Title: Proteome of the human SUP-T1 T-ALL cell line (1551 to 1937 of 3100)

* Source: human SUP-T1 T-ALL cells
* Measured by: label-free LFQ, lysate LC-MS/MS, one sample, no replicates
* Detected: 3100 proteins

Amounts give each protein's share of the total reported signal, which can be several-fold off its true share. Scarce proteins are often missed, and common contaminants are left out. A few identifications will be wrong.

Gene name,Name,Amount (ppm)
SLC16A1,Monocarboxylate transporter 1,53
RBM28,RNA-binding protein 28,52
TRIP13,Pachytene checkpoint protein 2 homolog,52
ITGB1,Integrin beta-1,52
PCLAF,PCNA-associated factor,52
DDX50,ATP-dependent RNA helicase DDX50,52
MRI1,Methylthioribose-1-phosphate isomerase,52
TMA16,Translation machinery-associated protein 16,52
OSGEP,tRNA N6-adenosine threonylcarbamoyltransferase,52
PDP1,"[Pyruvate dehydrogenase [acetyl-transferring]]-phosphatase 1, mitochondrial",52
LEO1,RNA polymerase-associated protein LEO1,52
EXOSC7,Exosome complex component RRP42,52
LIG3,DNA ligase 3,52
SNAP23,Synaptosomal-associated protein 23,52
MAGED2/TRO,Melanoma-associated antigen D2,52
OSBPL8,Oxysterol-binding protein-related protein 8,52
ARMT1,Damage-control phosphatase ARMT1,52
SCAMP1,Secretory carrier-associated membrane protein 1,52
GMPR2,GMP reductase 2,52
PPP4R3A,Serine/threonine-protein phosphatase 4 regulatory subunit 3A,51
GSTK1,Glutathione S-transferase kappa 1,51
TRIP12,E3 ubiquitin-protein ligase TRIP12,51
DR1,Protein Dr1,51
TOMM34,Mitochondrial import receptor subunit TOM34,51
TICAM2/TMED7,TIR domain-containing adapter molecule 2,51
PCYT1A/PCYT1B,Choline-phosphate cytidylyltransferase A,51
CPT1A,"Carnitine O-palmitoyltransferase 1, liver isoform",51
FDFT1,Squalene synthase,51
TRAPPC3,Trafficking protein particle complex subunit 3,51
DENR,Density-regulated protein,51
PTP4A2,Protein tyrosine phosphatase type IVA 2,51
WAS,Actin nucleation-promoting factor WAS,51
ELP1,Elongator complex protein 1,51
PBDC1,Protein PBDC1,51
BUD31,Protein BUD31 homolog,50
ZAP70,Tyrosine-protein kinase ZAP-70,50
ARL8A,ADP-ribosylation factor-like protein 8A,50
RNMT,mRNA cap guanine-N(7) methyltransferase,50
ARHGEF2,Rho guanine nucleotide exchange factor 2,50
NDUFB9,NADH dehydrogenase [ubiquinone] 1 beta subcomplex subunit 9,50
DDX27,Probable ATP-dependent RNA helicase DDX27,50
CUL4A,Cullin-4A,50
ABHD14B,Putative protein-lysine deacylase ABHD14B,50
NSDHL,"Sterol-4-alpha-carboxylate 3-dehydrogenase, decarboxylating",50
NPLOC4,Nuclear protein localization protein 4 homolog,50
ATP5MK,"ATP synthase F(0) complex subunit k, mitochondrial",50
CENPV,Centromere protein V,50
RNF114,E3 ubiquitin-protein ligase RNF114,50
PCBP3,Poly(rC)-binding protein 3,50
DBR1,Lariat debranching enzyme,50
CTCF/CTCFL,Transcriptional repressor CTCF,50
SARS2,"Serine--tRNA ligase, mitochondrial",50
NUP88,Nuclear pore complex protein Nup88,49
EXOSC3,Exosome complex component RRP40,49
GMFB,Glia maturation factor beta,49
GFM1,"Elongation factor G, mitochondrial",49
IDH3G,"Isocitrate dehydrogenase [NAD] subunit gamma, mitochondrial",49
PSMG2,Proteasome assembly chaperone 2,49
ARHGEF7,Rho guanine nucleotide exchange factor 7,49
HDHD5,Haloacid dehalogenase-like hydrolase domain-containing 5,49
NUDT1,Oxidized purine nucleoside triphosphate hydrolase,49
CNP,"2',3'-cyclic-nucleotide 3'-phosphodiesterase",49
WDR3,WD repeat-containing protein 3,49
PFDN4,Prefoldin subunit 4,49
CD7,T-cell antigen CD7,49
NUP35,Nucleoporin NUP35,49
THOC6,THO complex subunit 6,49
SEC23IP,SEC23-interacting protein,49
GET4,Golgi to ER traffic protein 4 homolog,48
PBK,Lymphokine-activated killer T-cell-originated protein kinase,48
CISD2,CDGSH iron-sulfur domain-containing protein 2,48
UTP18,U3 small nucleolar RNA-associated protein 18 homolog,48
FKBP8,Peptidyl-prolyl cis-trans isomerase FKBP8,48
ACAD9,"Complex I assembly factor ACAD9, mitochondrial",48
ENSA,Alpha-endosulfine,48
PNPO,Pyridoxine-5'-phosphate oxidase,48
PPM1B,Protein phosphatase 1B,48
VAMP3,Vesicle-associated membrane protein 3,48
NUP85,Nuclear pore complex protein Nup85,48
RCOR1,REST corepressor 1,48
PITHD1,PITH domain-containing protein 1,48
CPOX,"Oxygen-dependent coproporphyrinogen-III oxidase, mitochondrial",48
SQSTM1,Sequestosome-1,48
GALNT2,Polypeptide N-acetylgalactosaminyltransferase 2,48
CHLSN,Protein cholesin,48
MAPK14,Mitogen-activated protein kinase 14,48
SMARCD2,SWI/SNF-related matrix-associated actin-dependent regulator of chromatin subfamily D member 2,47
PAIP2,Polyadenylate-binding protein-interacting protein 2,47
UQCRH,"Cytochrome b-c1 complex subunit 6, mitochondrial",47
HAGH,"Hydroxyacylglutathione hydrolase, mitochondrial",47
IMPA1,Inositol monophosphatase 1,47
PDXP,Chronophin,47
TCF7,Transcription factor 7,47
MCCC2,"Methylcrotonoyl-CoA carboxylase beta chain, mitochondrial",47
PAF1,RNA polymerase II-associated factor 1 homolog,47
CHMP5,Charged multivesicular body protein 5,47
INTS3,Integrator complex subunit 3,47
RRP1,Ribosomal RNA processing protein 1 homolog A,47
SEC24B,Protein transport protein Sec24B,47
MTA1,Metastasis-associated protein MTA1,47
PTPRCAP,Protein tyrosine phosphatase receptor type C-associated protein,47
SLC25A12,"Electrogenic aspartate/glutamate antiporter SLC25A12, mitochondrial",47
ELOVL4,Very long chain fatty acid elongase 4,47
NUDCD1,NudC domain-containing protein 1,47
NDUFV2,"NADH dehydrogenase [ubiquinone] flavoprotein 2, mitochondrial",47
BCAS2,Pre-mRNA-splicing factor SPF27,46
LNPEP,Leucyl-cystinyl aminopeptidase,46
NIF3L1,NIF3-like protein 1,46
UCK2,Uridine-cytidine kinase 2,46
THOC2,THO complex subunit 2,46
GMNN,Geminin,46
COPS7B,COP9 signalosome complex subunit 7b,46
AP3D1,AP-3 complex subunit delta-1,46
IWS1,Protein IWS1 homolog,46
GTPBP1,GTP-binding protein 1,46
PSMG1,Proteasome assembly chaperone 1,46
UBXN1,UBX domain-containing protein 1,46
GALK1,Galactokinase,46
CTDSPL2,CTD small phosphatase-like protein 2,46
UBE3A,Ubiquitin-protein ligase E3A,46
COLGALT1,Procollagen galactosyltransferase 1,46
GNL1,Guanine nucleotide-binding protein-like 1,46
RNF40,E3 ubiquitin-protein ligase BRE1B,46
PRP4K,Serine/threonine-protein kinase PRP4 homolog,46
CDKN2AIP,CDKN2A-interacting protein,46
PC,"Pyruvate carboxylase, mitochondrial",46
IDI1/IDI2,Isopentenyl-diphosphate Delta-isomerase 1,45
PPP1R8,Nuclear inhibitor of protein phosphatase 1,45
AP1M1,AP-1 complex subunit mu-1,45
SPN,Leukosialin,45
ALDH16A1,Aldehyde dehydrogenase family 16 member A1,45
NAXE,NAD(P)H-hydrate epimerase,45
POLR1C,DNA-directed RNA polymerases I and III subunit RPAC1,45
DCPS,m7GpppX diphosphatase,45
PARN,Poly(A)-specific ribonuclease PARN,45
MRPL46,Large ribosomal subunit protein mL46,45
ARL3,ADP-ribosylation factor-like protein 3,45
LAS1L,Ribosomal biogenesis protein LAS1L,45
HDHD2,Haloacid dehalogenase-like hydrolase domain-containing protein 2,45
TIA1,Cytotoxic granule associated RNA binding protein TIA1,45
TIMM44,Mitochondrial import inner membrane translocase subunit TIM44,44
KIF15,Kinesin-like protein KIF15,44
NUP107,Nuclear pore complex protein Nup107,44
SCAF4,SR-related and CTD-associated factor 4,44
NUBP2,Cytosolic Fe-S cluster assembly factor NUBP2,44
POLR2C,DNA-directed RNA polymerase II subunit RPB3,44
PBRM1,Protein polybromo-1,44
PUM3,Pumilio homolog 3,44
SLC7A5/SLC7A7,Large neutral amino acids transporter small subunit 1,44
ECPAS,Proteasome adapter and scaffold protein ECM29,44
ARL6IP5,PRA1 family protein 3,44
STRN,Striatin,44
GNL3L,Guanine nucleotide-binding protein-like 3-like protein,44
PPME1,Protein phosphatase methylesterase 1,44
NIT2,Omega-amidase NIT2,44
HLTF,Helicase-like transcription factor,44
ZC3H4,Zinc finger CCCH domain-containing protein 4,44
HSPA14,Heat shock 70 kDa protein 14,44
DBI,Acyl-CoA-binding protein,44
CSTF3,Cleavage stimulation factor subunit 3,44
HMGN1,Non-histone chromosomal protein HMG-14,44
SEC61B,Protein transport protein Sec61 subunit beta,44
UBAP2,Ubiquitin-associated protein 2,44
PTCD3,Small ribosomal subunit protein mS39,44
CKS1B,Cyclin-dependent kinases regulatory subunit 1,44
POLD3,DNA polymerase delta subunit 3,44
HLA-A,"HLA class I histocompatibility antigen, A alpha chain",44
SIN3A,Paired amphipathic helix protein Sin3a,43
PFKL,"ATP-dependent 6-phosphofructokinase, liver type",43
SPCS2,Signal peptidase complex subunit 2,43
CPSF7,Cleavage and polyadenylation specificity factor subunit 7,43
GAPVD1,GTPase-activating protein and VPS9 domain-containing protein 1,43
CWC15,Spliceosome-associated protein CWC15 homolog,43
EIF2B4,Translation initiation factor eIF2B subunit delta,43
RTF1,RNA polymerase-associated protein RTF1 homolog,43
ARL8B,ADP-ribosylation factor-like protein 8B,43
GMDS,"GDP-mannose 4,6 dehydratase",43
EIF1AX,"Eukaryotic translation initiation factor 1A, X-chromosomal",43
GLRX5,"Glutaredoxin-related protein 5, mitochondrial",43
MEMO1,Protein MEMO1,43
KYAT3,Kynurenine--oxoglutarate transaminase 3,43
RAB10,Ras-related protein Rab-10,43
CNOT9,CCR4-NOT transcription complex subunit 9,43
CTR9,RNA polymerase-associated protein CTR9 homolog,43
DAD1,Dolichyl-diphosphooligosaccharide--protein glycosyltransferase subunit DAD1,42
THOC1,THO complex subunit 1,42
SNAP29,Synaptosomal-associated protein 29,42
GEMIN4,Gem-associated protein 4,42
DNMT3A,DNA (cytosine-5)-methyltransferase 3A,42
PRKRA,Interferon-inducible double-stranded RNA-dependent protein kinase activator A,42
EIF2AK2,"Interferon-induced, double-stranded RNA-activated protein kinase",42
ANKHD1,Ankyrin repeat and KH domain-containing protein 1,42
DDX49,Probable ATP-dependent RNA helicase DDX49,42
MPDU1,Mannose-P-dolichol utilization defect 1 protein,42
TRMT6,tRNA (adenine(58)-N(1))-methyltransferase non-catalytic subunit TRM6,42
CLPB,Mitochondrial disaggregase,41
MESD,LRP chaperone MESD,41
ZC3H18,Zinc finger CCCH domain-containing protein 18,41
CPPED1,Serine/threonine-protein phosphatase CPPED1,41
SMN1,Survival motor neuron protein,41
ASRGL1,Isoaspartyl peptidase/L-asparaginase,41
RTF2,Replication termination factor 2,41
PLS1,Plastin-1,41
DNAAF5,Dynein axonemal assembly factor 5,41
ADPRS,ADP-ribosylhydrolase ARH3,41
GOLGA3,Golgin subfamily A member 3,41
TBC1D15,TBC1 domain family member 15,41
YY1/ZFP42,Transcriptional repressor protein YY1,41
PGRMC2,Membrane-associated progesterone receptor component 2,41
MRPL15,Large ribosomal subunit protein uL15m,41
EPB41,Protein 4.1,41
RRP9,U3 small nucleolar RNA-interacting protein 2,41
SRSF10/SRSF12,Serine/arginine-rich splicing factor 10,41
PPIG,Peptidyl-prolyl cis-trans isomerase G,41
MSI2,RNA-binding protein Musashi homolog 2,41
MRPS7,Small ribosomal subunit protein uS7m,41
ESF1,ESF1 homolog,40
POMP,Proteasome maturation protein,40
YBX3,Y-box-binding protein 3,40
RIC8A,Chaperone Ric-8A,40
VPS26A,Vacuolar protein sorting-associated protein 26A,40
CUL2,Cullin-2,40
ALDH5A1,"Succinate-semialdehyde dehydrogenase, mitochondrial",40
AGK,"Acylglycerol kinase, mitochondrial",40
ENY2,Transcription and mRNA export factor ENY2,40
PURA,Transcriptional activator protein Pur-alpha,40
WDR33,pre-mRNA 3' end processing protein WDR33,40
SERPINH1,Serpin H1,40
VAPB,Vesicle-associated membrane protein-associated protein B/C,40
RAB27A,Ras-related protein Rab-27A,40
NELFE,Negative elongation factor E,40
ZPR1,Zinc finger protein ZPR1,40
WNK1/WNK4,Serine/threonine-protein kinase WNK1,40
TP53BP1,TP53-binding protein 1,40
RUFY1/RUFY2,RUN and FYVE domain-containing protein 1,39
CAB39L,Calcium-binding protein 39-like,39
IST1,IST1 homolog,39
TBRG4,FAST kinase domain-containing protein 4,39
EDF1,Endothelial differentiation-related factor 1,39
MRPS9,Small ribosomal subunit protein uS9m,39
PSMF1,Proteasome inhibitor PI31 subunit,39
NPC2,NPC intracellular cholesterol transporter 2,39
UROD,Uroporphyrinogen decarboxylase,39
ARF6,ADP-ribosylation factor 6,39
SH3GLB1,Endophilin-B1,39
LAMTOR2,Ragulator complex protein LAMTOR2,39
CHAMP1,Chromosome alignment-maintaining phosphoprotein 1,39
NOL6,Nucleolar protein 6,39
ARMC6,Armadillo repeat-containing protein 6,39
SSR1,Translocon-associated protein subunit alpha,39
C11orf54,Ester hydrolase C11orf54,39
HIBCH,"3-hydroxyisobutyryl-CoA hydrolase, mitochondrial",38
MRPL1,Large ribosomal subunit protein uL1m,38
CNDP2,Cytosolic non-specific dipeptidase,38
WTAP,Pre-mRNA-splicing regulator WTAP,38
TKFC,Triokinase/FMN cyclase,38
MRPS27,Small ribosomal subunit protein mS27,38
ZMPSTE24,CAAX prenyl protease 1 homolog,38
MYCBP,c-Myc-binding protein,38
EDC3,Enhancer of mRNA-decapping protein 3,38
ARL1,ADP-ribosylation factor-like protein 1,38
NDUFV1,"NADH dehydrogenase [ubiquinone] flavoprotein 1, mitochondrial",38
CARM1,Histone-arginine methyltransferase CARM1,38
RNF2,E3 ubiquitin-protein ligase RING2,38
RELA,Transcription factor p65,38
EXOSC2,Exosome complex component RRP4,38
LAMTOR5,Ragulator complex protein LAMTOR5,38
ZNRD2,Protein ZNRD2,38
TM9SF3,Transmembrane 9 superfamily member 3,38
PUM1,Pumilio homolog 1,38
RAB3GAP2,Rab3 GTPase-activating protein non-catalytic subunit,38
CYC1,"Cytochrome c1, heme protein, mitochondrial",38
PLAA,Phospholipase A-2-activating protein,38
AHCTF1,Protein ELYS,38
DCP1A,mRNA-decapping enzyme 1A,38
IKZF2/IKZF4,Zinc finger protein Helios,38
POLE3,DNA polymerase epsilon subunit 3,37
BCAT2,"Branched-chain-amino-acid aminotransferase, mitochondrial",37
USP9X/USP9Y,Ubiquitin carboxyl-terminal hydrolase 9X,37
DDX54,ATP-dependent RNA helicase DDX54,37
RAD50,DNA repair protein RAD50,37
ZMYM3,Zinc finger MYM-type protein 3,37
BLM,RecQ-like DNA helicase BLM,37
AARSD1,Alanyl-tRNA editing protein Aarsd1,37
PPP1CC,Serine/threonine-protein phosphatase PP1-gamma catalytic subunit,37
GPX4,Phospholipid hydroperoxide glutathione peroxidase GPX4,37
RBM22,Pre-mRNA-splicing factor RBM22,37
HDAC2,Histone deacetylase 2,37
PKN1,Serine/threonine-protein kinase N1,37
ZC3H14,Zinc finger CCCH domain-containing protein 14,37
CLASP1,CLIP-associating protein 1,37
VAV1,Proto-oncogene vav,37
ZW10,Centromere/kinetochore protein zw10 homolog,37
WDR70,WD repeat-containing protein 70,37
GID8,Glucose-induced degradation protein 8 homolog,37
BMI1/PCGF2,Polycomb complex protein BMI-1,37
LSM12,Protein LSM12,37
SCRN1,Secernin-1,37
MRPL4,Large ribosomal subunit protein uL4m,37
AGFG1,Arf-GAP domain and FG repeat-containing protein 1,36
NCLN,BOS complex subunit NCLN,36
NDUFA10,"NADH dehydrogenase [ubiquinone] 1 alpha subcomplex subunit 10, mitochondrial",36
RAB3GAP1,Rab3 GTPase-activating protein catalytic subunit,36
UBXN7,UBX domain-containing protein 7,36
WDR75,WD repeat-containing protein 75,36
SLC1A5,Neutral amino acid transporter B(0),36
FAH,Fumarylacetoacetase,36
DERL1,Derlin-1,36
YTHDC1,YTH domain-containing protein 1,36
MRPL39,Large ribosomal subunit protein mL39,36
C9orf78,Splicing factor C9orf78,36
RHEB,GTP-binding protein Rheb,36
NOP16,Nucleolar protein 16,36
RNF20,E3 ubiquitin-protein ligase BRE1A,36
NOL9,Polynucleotide 5'-hydroxyl-kinase NOL9,36
UBE2A,Ubiquitin-conjugating enzyme E2 A,36
PDE6D,"Retinal rod rhodopsin-sensitive cGMP 3',5'-cyclic phosphodiesterase subunit delta",36
BCKDHA,"2-oxoisovalerate dehydrogenase subunit alpha, mitochondrial",36
PPIL4,Peptidyl-prolyl cis-trans isomerase-like 4,36
B2M,Beta-2-microglobulin,36
ARHGEF6,Rho guanine nucleotide exchange factor 6,36
CDC20,Cell division cycle protein 20 homolog,36
TAB1,TGF-beta-activated kinase 1 and MAP3K7-binding protein 1,36
EIF2B5,Translation initiation factor eIF2B subunit epsilon,36
TCF12/TCF4,Transcription factor 12,36
RIF1,Telomere-associated protein RIF1,36
ATP6V1E1/ATP6V1E2,V-type proton ATPase subunit E 1,36
GIGYF2,GRB10-interacting GYF protein 2,35
HPF1,Histone PARylation factor 1,35
NUP62,Nuclear pore glycoprotein p62,35
MRPL3,Large ribosomal subunit protein uL3m,35
FLYWCH2/FLYWCH1,FLYWCH family member 2,35
DHX16,Pre-mRNA-splicing factor ATP-dependent RNA helicase DHX16,35
SORT1,Sortilin,35
EXOSC4,Exosome complex component RRP41,35
ELP2,Elongator complex protein 2,35
PPP2R5C,Serine/threonine-protein phosphatase 2A 56 kDa regulatory subunit gamma isoform,35
DNAJA3,"DnaJ homolog subfamily A member 3, mitochondrial",35
CEBPZ,CCAAT/enhancer-binding protein zeta,35
UTP14A/UTP14C,U3 small nucleolar RNA-associated protein 14 homolog A,35
NOP14,Nucleolar protein 14,35
APIP,Methylthioribulose-1-phosphate dehydratase,35
ARFGAP3,ADP-ribosylation factor GTPase-activating protein 3,35
FKBP15,FK506-binding protein 15,35
EXOSC9,Exosome complex component RRP45,35
GCSH,"Glycine cleavage system H protein, mitochondrial",35
ZNF428,Zinc finger protein 428,35
STAMBP,STAM-binding protein,35
POR,NADPH--cytochrome P450 reductase,35
GSK3B,Glycogen synthase kinase-3 beta,35
LAMTOR3,Ragulator complex protein LAMTOR3,34
SUPT4H1,Transcription elongation factor SPT4,34
CDCA7L,Cell division cycle-associated 7-like protein,34
ARIH1,E3 ubiquitin-protein ligase ARIH1,34
ATG3,Ubiquitin-like-conjugating enzyme ATG3,34
ENOPH1,Enolase-phosphatase E1,34
GCDH,"Glutaryl-CoA dehydrogenase, mitochondrial",34
PDPR,"Pyruvate dehydrogenase phosphatase regulatory subunit, mitochondrial",34
TMEM263,Transmembrane protein 263,34
CPT2,"Carnitine O-palmitoyltransferase 2, mitochondrial",34
EMG1,Ribosomal RNA small subunit methyltransferase NEP1,34
OCIAD1,OCIA domain-containing protein 1,34
GPKOW,G-patch domain and KOW motifs-containing protein,34
OGFOD1,Prolyl 3-hydroxylase OGFOD1,34
STK39,STE20/SPS1-related proline-alanine-rich protein kinase,34
ATP6V1G1,V-type proton ATPase subunit G 1,34
PRPF38A,Pre-mRNA-splicing factor 38A,34
PTK7,Inactive tyrosine-protein kinase 7,33
ARFGAP1,ADP-ribosylation factor GTPase-activating protein 1,33
MTX1,Metaxin-1,33
VCL,Vinculin,33
DEF6,Differentially expressed in FDCP 6 homolog,33
LYPLA2,Acyl-protein thioesterase 2,33
SREK1,Splicing regulatory glutamine/lysine-rich protein 1,33
DNTTIP2,Deoxynucleotidyltransferase terminal-interacting protein 2,33
NELFA,Negative elongation factor A,33
UTP4,U3 small nucleolar RNA-associated protein 4 homolog,33
IKZF1,DNA-binding protein Ikaros,33
SPAG9/MAPK8IP3,C-Jun-amino-terminal kinase-interacting protein 4,33
SEC11A,Signal peptidase complex catalytic subunit SEC11A,33
DPM1,Dolichol-phosphate mannosyltransferase subunit 1,33
HEXIM1,Protein HEXIM1,33
ERGIC1,Endoplasmic reticulum-Golgi intermediate compartment protein 1,33
FNTA,Protein farnesyltransferase/geranylgeranyltransferase type-1 subunit alpha,33
NUP188,Nucleoporin NUP188,33
EED,Polycomb protein EED,33
GLB1/GLB1L,Beta-galactosidase,33